## Kynureninase (Kynu), Rattus norvegicus

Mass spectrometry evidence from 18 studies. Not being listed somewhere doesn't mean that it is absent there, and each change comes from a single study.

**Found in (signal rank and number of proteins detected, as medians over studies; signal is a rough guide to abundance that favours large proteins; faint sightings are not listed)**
- liver | #450 of 3300 (13 studies, middle half 410 to 550)
- primary hepatocytes | #490 of 2200 (1 study)
- kidney | #1300 of 4000 (6 studies, 1100 to 2100)
- kidney tubules | #1700 of 5900 (1 study)
- glomerulus | #3200 of 6200 (1 study)

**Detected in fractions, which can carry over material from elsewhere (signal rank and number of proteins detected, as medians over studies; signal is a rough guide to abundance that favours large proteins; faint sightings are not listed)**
- primary hepatocytes, culture medium | #180 of 720 (1 study)
- liver, microsomes | #1500 of 5400 (1 study)

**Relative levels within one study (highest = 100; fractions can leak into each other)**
- liver 100, kidney 23, spleen 3

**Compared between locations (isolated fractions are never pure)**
- Rattus norvegicus | brain vs liver | quantified only in liver (n=3)
- Rattus norvegicus | kidney vs lung | quantified only in kidney (n=8, technical repeats)
- Rattus norvegicus | kidney vs liver | 2.4x lower (n=3)
- Rattus norvegicus | tubules vs glomeruli, after ex vivo perifusion | 5x higher (n=3)
- Rattus norvegicus | liver vs brain | quantified only in liver (n=8, technical repeats)
- Rattus norvegicus | lung vs kidney | quantified only in kidney (n=4)
- Rattus norvegicus | testis vs liver, both fresh frozen | quantified only in liver frozen (n=4)
- Rattus norvegicus | testis vs kidney | quantified only in kidney (n=4)
- Rattus norvegicus | testis vs liver | quantified only in liver (n=3)